Saccharomyces cerevisiae NSL1, Kinetochore-associated protein NSL1

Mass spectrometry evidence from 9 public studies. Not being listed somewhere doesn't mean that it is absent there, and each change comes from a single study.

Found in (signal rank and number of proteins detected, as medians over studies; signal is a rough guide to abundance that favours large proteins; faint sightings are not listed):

* cultured cells — no. 2400 of 4100 (6 studies, 590 to 2900)

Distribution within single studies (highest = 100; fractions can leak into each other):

* fractions of cultured cells: 78,000 g pellet 100, 1,000 g pellet 39, 24,000 g pellet 36, cytosol 33, down to 6,000 g pellet 16

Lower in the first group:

* chromatin fraction of alpha-factor G1-arrested Saccharomyces cerevisiae cells | Zeocin vs untreated, in wild-type cells | 1.4x (n=3)
* Saccharomyces cerevisiae BY4741 cells | 2 h glycerol at 37°C vs glucose, wild type | 1.7x (n=4)

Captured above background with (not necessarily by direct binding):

* anti-FLAG pull-downs of Sgo1-6His-3FLAG from benomyl-arrested Saccharomyces cerevisiae cells vs anti-FLAG pull-downs of untagged Sgo1 from benomyl-arrested Saccharomyces cerevisiae cells | Sgo1-FLAG pull-down vs untagged control | 14x (n=5)